**RNA helicase (Rs1), Drosophila melanogaster**

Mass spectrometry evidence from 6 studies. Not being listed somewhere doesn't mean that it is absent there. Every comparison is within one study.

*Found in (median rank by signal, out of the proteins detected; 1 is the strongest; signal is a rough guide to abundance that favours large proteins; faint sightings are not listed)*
• S2R+ cells [no. 1900 of 4200 (1 study)]
• larva [no. 2400 of 5000 (1 study)]
• prepupa [no. 2900 of 6900 (1 study)]

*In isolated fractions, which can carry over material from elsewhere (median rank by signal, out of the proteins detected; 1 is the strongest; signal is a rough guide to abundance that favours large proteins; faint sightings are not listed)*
• Kc167 cells, nucleus [no. 140 of 3600 (1 study)]
• L2-4 cells, final pellet [no. 520 of 3300 (1 study)]
• embryo, nucleus [no. 1000 of 3600 (1 study)]

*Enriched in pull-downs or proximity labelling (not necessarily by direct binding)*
• UV crosslinked vs non-crosslinked [oligo-dT polyA+ RNA pull-downs from Drosophila S2 cells]: 5.8x (n=3)
• formaldehyde crosslinked vs non-crosslinked [oligo-dT polyA+ RNA pull-downs from Drosophila S2 cells]: 7.8x (n=3)